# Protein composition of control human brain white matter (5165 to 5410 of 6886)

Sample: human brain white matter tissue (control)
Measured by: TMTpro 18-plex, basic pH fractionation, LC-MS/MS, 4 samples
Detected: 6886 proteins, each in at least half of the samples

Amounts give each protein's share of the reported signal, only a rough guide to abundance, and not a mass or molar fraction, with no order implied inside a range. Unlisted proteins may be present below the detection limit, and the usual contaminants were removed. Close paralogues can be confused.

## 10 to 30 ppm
ACADL Long-chain specific acyl-CoA dehydrogenase, mitochondrial
ACVR1 Activin receptor type-1
AEBP1 Adipocyte enhancer-binding protein 1
AKAP6 A-kinase anchor protein 6
AKT1S1 Proline-rich AKT1 substrate 1
ALG9 Alpha-1,2-mannosyltransferase ALG9
ANAPC4 Anaphase-promoting complex subunit 4
ANKRD16 Ankyrin repeat domain-containing protein 16
ANKRD24 Ankyrin repeat domain-containing protein 24
ANP32E Acidic leucine-rich nuclear phosphoprotein 32 family member E
ARGLU1 Arginine and glutamate-rich protein 1
ARHGAP4 Rho GTPase-activating protein 4
ARHGEF18 Rho guanine nucleotide exchange factor 18
ARPC1A Actin-related protein 2/3 complex subunit 1A
B3GAT3 Galactosylgalactosylxylosylprotein 3-beta-glucuronosyltransferase 3
BAIAP3 BAI1-associated protein 3
BBS9 Protein PTHB1
BNIP1 Vesicle transport protein SEC20
BOLA3 BolA-like protein 3
BRINP2 BMP/retinoic acid-inducible neural-specific protein 2
C9orf78 Splicing factor C9orf78
CCDC51 Mitochondrial potassium channel
CD93 Complement component C1q receptor
CDH8 Cadherin-8
CDK2 Cyclin-dependent kinase 2
CERS4 Ceramide synthase 4
CHAMP1 Chromosome alignment-maintaining phosphoprotein 1
CHD5 Chromodomain-helicase-DNA-binding protein 5
CHURC1-FNTB Protein farnesyltransferase subunit beta
CIAO2B Cytosolic iron-sulfur assembly component 2B
CKM Creatine kinase M-type
CLCN2 Chloride channel protein 2
CLIC2 Chloride intracellular channel protein 2
CMIP C-Maf-inducing protein
CNOT7 CCR4-NOT transcription complex subunit 7
CNTN5 Contactin-5
COA1 Cytochrome c oxidase assembly factor 1 homolog
COG8 Conserved oligomeric Golgi complex subunit 8
COL4A5 Collagen alpha-5(IV) chain
CPEB4 Cytoplasmic polyadenylation element-binding protein 4
CPNE9 Copine-9
CPSF1 Cleavage and polyadenylation specificity factor subunit 1
CRB2 Protein crumbs homolog 2
CRYBG3 Very large A-kinase anchor protein
CTSC Dipeptidyl peptidase 1
CTTNBP2NL CTTNBP2 N-terminal-like protein
CTU2 Cytoplasmic tRNA 2-thiolation protein 2
CUL9 Cullin-9
CWF19L1 CWF19-like protein 1
CXorf38 Uncharacterized protein CXorf38
CYB5A Cytochrome b5
DCUN1D5 DCN1-like protein 5
DDA1 DET1- and DDB1-associated protein 1
DDI2 Protein DDI1 homolog 2
DDR2 Discoidin domain-containing receptor 2
DDX20 Probable ATP-dependent RNA helicase DDX20
DENND4C DENN domain-containing protein 4C
DHRSX Polyprenol dehydrogenase
DIMT1 Dimethyladenosine transferase
DNASE1L1 Deoxyribonuclease-1-like 1
DOP1B Protein DOP1B
DTNB Dystrobrevin
DVL1 Segment polarity protein dishevelled homolog DVL-1
ENTPD1 Ectonucleoside triphosphate diphosphohydrolase 1
EPS8 Epidermal growth factor receptor kinase substrate 8
ERCC3 General transcription and DNA repair factor IIH helicase/translocase subunit XPB
FADD FAS-associated death domain protein
FBXO21 F-box only protein 21
FMOD Fibromodulin
FRMD8 FERM domain-containing protein 8
G3V2T6 HAUS augmin-like complex subunit 4
GAB2 GRB2-associated-binding protein 2
GABRA3 Gamma-aminobutyric acid receptor subunit alpha-3
GGA2 ADP-ribosylation factor-binding protein GGA2
GGCX Vitamin K-dependent gamma-carboxylase
GGT5 Glutathione hydrolase 5 proenzyme
GOSR2 Golgi SNAP receptor complex member 2
GPKOW G-patch domain and KOW motifs-containing protein
GPRASP1 G-protein coupled receptor-associated sorting protein 1
GTF3C1 General transcription factor 3C polypeptide 1
GTF3C5 General transcription factor 3C polypeptide 5
GUF1 Translation factor GUF1, mitochondrial
HDAC2 Histone deacetylase 2
HDDC3 Guanosine-3',5'-bis(diphosphate) 3'-pyrophosphohydrolase MESH1
HM13 Signal peptide peptidase
HMGN2 Non-histone chromosomal protein HMG-17
HOOK1 Protein Hook homolog 1
HS6ST3 Heparan-sulfate 6-O-sulfotransferase 3
HSPA14 Heat shock 70 kDa protein 14
HVCN1 Voltage-gated hydrogen channel 1
HYI Putative hydroxypyruvate isomerase
IGHG4 Immunoglobulin heavy constant gamma 4
IGLV3-21 Immunoglobulin lambda variable 3-21
ILKAP Integrin-linked kinase-associated serine/threonine phosphatase 2C
IMPACT Protein IMPACT
INTS10 Integrator complex subunit 10
IREB2 Iron-responsive element-binding protein 2
ITM2A Integral membrane protein 2A
JMJD7 Bifunctional peptidase and (3S)-lysyl hydroxylase JMJD7
JMY Junction-mediating and -regulatory protein
KANK1 KN motif and ankyrin repeat domain-containing protein 1
KCNC3 Potassium voltage-gated channel subfamily C member 3
KDM1A Lysine-specific histone demethylase
KLHL26 Kelch-like protein 26
KPTN KICSTOR complex protein kaptin
LAMTOR2 Ragulator complex protein LAMTOR2
LMCD1 LIM and cysteine-rich domains protein 1
LPIN2 Phosphatidate phosphatase LPIN2
LRCH2 Leucine-rich repeat and calponin homology domain-containing protein 2
LRP4 Low-density lipoprotein receptor-related protein 4
LRRFIP2 Leucine-rich repeat flightless-interacting protein 2
LSM14B Protein LSM14 homolog B
LZTS2 Leucine zipper putative tumor suppressor 2
MACO1 Macoilin
MAP3K12 Mitogen-activated protein kinase kinase kinase 12
MAPK12 Mitogen-activated protein kinase 12
MAPK8IP2 C-Jun-amino-terminal kinase-interacting protein 2
MAPKAP1 Target of rapamycin complex 2 subunit MAPKAP1
MED1 Mediator of RNA polymerase II transcription subunit 1
MEPCE 7SK snRNA methylphosphate capping enzyme
MFSD6 Major facilitator superfamily domain-containing protein 6
MGAT1 Alpha-1,3-mannosyl-glycoprotein 2-beta-N-acetylglucosaminyltransferase
MIEF1 Mitochondrial dynamics protein MID51
MINDY2 Ubiquitin carboxyl-terminal hydrolase MINDY-2
MOB2 MOB kinase activator 2
MOCS1 Molybdenum cofactor biosynthesis protein 1
MON1B Vacuolar fusion protein MON1 homolog
MPP7 MAGUK p55 subfamily member 7
MRPS14 Small ribosomal subunit protein uS14m
MRPS30 Large ribosomal subunit protein mL65
MTCL2 Microtubule cross-linking factor 2
MTIF3 Translation initiation factor IF-3, mitochondrial
MZT2A Mitotic-spindle organizing protein 2A
NDUFAF6 NADH dehydrogenase (ubiquinone) complex I, assembly factor 6
NIBAN1 Protein Niban 1
NME7 Nucleoside diphosphate kinase homolog 7
NOL11 Nucleolar protein 11
NOP2 28S rRNA (cytosine(4447)-C(5))-methyltransferase
NPR2 Atrial natriuretic peptide receptor 2
NUP58 Nucleoporin p58/p45
NXF1 Nuclear RNA export factor 1
OCLN Occludin
OLFML1 Olfactomedin-like protein 1
PAF1 RNA polymerase II-associated factor 1 homolog
PATL1 Protein PAT1 homolog 1
PCDH19 Protocadherin-19
PCDHB12 Protocadherin beta-12
PCSK6 Proprotein convertase subtilisin/kexin type 6
PDLIM7 PDZ and LIM domain protein 7
PDZD2 PDZ domain-containing protein 2
PEX16 Peroxisomal membrane protein PEX16
PHACTR2 Phosphatase and actin regulator
PIK3CD Phosphatidylinositol 4,5-bisphosphate 3-kinase catalytic subunit delta isoform
PIK3IP1 Phosphoinositide-3-kinase-interacting protein 1
PLEKHA7 Pleckstrin homology domain-containing family A member 7
PLEKHG5 Pleckstrin homology domain-containing family G member 5
PLOD2 Procollagen-lysine 5-dioxygenase
PNMA8A Paraneoplastic antigen-like protein 8A
PPL Periplakin
PPP1R3E Protein phosphatase 1 regulatory subunit 3E
PRKX cAMP-dependent protein kinase catalytic subunit PRKX
PRPF4 U4/U6 small nuclear ribonucleoprotein Prp4
PRTFDC1 Phosphoribosyltransferase domain-containing protein 1
PSMB10 Proteasome subunit beta type-10
PTGS1 Prostaglandin G/H synthase 1
PYROXD1 Pyridine nucleotide-disulfide oxidoreductase domain-containing protein 1
RBCK1 RanBP-type and C3HC4-type zinc finger-containing protein 1
RBM28 RNA-binding protein 28
RELA Transcription factor p65
RENBP GlcNAc 2-epimerase
REXO4 RNA exonuclease 4
RFC4 Replication factor C subunit 4
RFX5 DNA-binding protein RFX5
RGL2 Ral guanine nucleotide dissociation stimulator-like 2
RGS17 Regulator of G-protein signaling 17
RGS3 Regulator of G-protein signaling 3
RHOBTB3 Rho-related BTB domain-containing protein 3
RNASE4 Ribonuclease 4
RNF126 RING-type E3 ubiquitin transferase
RNF141 RING finger protein 141
RNF41 E3 ubiquitin-protein ligase NRDP1
SAAL1 Protein SAAL1
SAFB2 Scaffold attachment factor B2
SAMD14 Sterile alpha motif domain-containing protein 14
SDK2 Protein sidekick-2
SEMA4A Semaphorin-4A
SERPINA6 Corticosteroid-binding globulin
SF3B4 Splicing factor 3B subunit 4
SGK3 Serine/threonine-protein kinase Sgk3
SIDT2 SID1 transmembrane family member 2
SLC24A4 Sodium/potassium/calcium exchanger 4
SLC25A42 Mitochondrial coenzyme A transporter SLC25A42
SLC25A44 Solute carrier family 25 member 44
SLC2A5 Solute carrier family 2, facilitated glucose transporter member 5
SLC41A3 Solute carrier family 41 member 3
SLC4A2 Anion exchange protein 2
SLC7A8 Large neutral amino acids transporter small subunit 2
SMAP Small acidic protein
SMARCA2 SWI/SNF-related matrix-associated actin-dependent regulator of chromatin subfamily A member 2
SMG8 Nonsense-mediated mRNA decay factor SMG8
SMIM20 Small integral membrane protein 20
SMOC1 SPARC-related modular calcium-binding protein 1
SNX10 Sorting nexin-10
SPATA5 Vesicle-fusing ATPase
SPIN1 Spindlin-1
SRXN1 Sulfiredoxin-1
SYNPO2 Synaptopodin-2
TAB3 TAK1-binding protein 3, isoform CRA_c
TBC1D2B TBC1 domain family member 2B
TBL3 Transducin beta-like protein 3
TENM3 Teneurin-3
TERF2 Telomeric repeat-binding factor 2
THG1L Probable tRNA(His) guanylyltransferase
THUMPD3 tRNA (guanine(6)-N(2))-methyltransferase THUMP3
TIA1 Nucleolysin TIA-1 isoform p40
TMEM151A Transmembrane protein 151A
TMEM240 Transmembrane protein 240
TMEM9B Transmembrane protein 9B
TMTC4 Protein O-mannosyl-transferase TMTC4
TNRC6B Trinucleotide repeat-containing gene 6B protein
TOMM7 Mitochondrial import receptor subunit TOM7 homolog
TPBG Trophoblast glycoprotein
TPRN Taperin
TRAPPC2B Trafficking protein particle complex subunit 2B
TUBB1 Tubulin beta-1 chain
UBAC1 Ubiquitin-associated domain-containing protein 1
UBAP1 Ubiquitin-associated protein 1
UPF3B Regulator of nonsense transcripts 3B
URI1 Unconventional prefoldin RPB5 interactor 1
USF2 Upstream stimulatory factor 2
USP13 Ubiquitin carboxyl-terminal hydrolase 13
VANGL2 Vang-like protein 2
VSTM2A V-set and transmembrane domain-containing protein 2A
VTI1A Vesicle transport through interaction with t-SNAREs homolog 1A
VWA7 VWA7
VXN Vexin
WASHC2C WASH complex subunit 2C
WDR43 WD repeat-containing protein 43
WDR6 WD repeat-containing protein 6
WNK3 Serine/threonine-protein kinase WNK3
XPC DNA repair protein complementing XP-C cells
XPR1 Solute carrier family 53 member 1
YME1L1 ATP-dependent zinc metalloprotease YME1L1
ZC3H18 Zinc finger CCCH domain-containing protein 18
ZC3H7A Zinc finger CCCH domain-containing protein 7A
ZNF592 Zinc finger protein 592